Putative uncharacterized oxidoreductase YDR541C (YDR541C) in Saccharomyces cerevisiae

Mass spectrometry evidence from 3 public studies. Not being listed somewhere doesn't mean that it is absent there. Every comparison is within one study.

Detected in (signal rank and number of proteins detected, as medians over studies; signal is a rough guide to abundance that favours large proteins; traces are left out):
  cultured cells; #2200 of 3600 (1 study)

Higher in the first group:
  clarified lysate of Saccharomyces cerevisiae BY4742 cells from log-phase culture; desiccated and rehydrated soluble fraction vs total lysate: 1.7× (n=3)
  whole-cell homogenate of Saccharomyces cerevisiae (strain SSY122) cells grown in SCD medium; 2 ug/ml tunicamycin (3 h) vs untreated: quantified only in tunicamycin (n=3)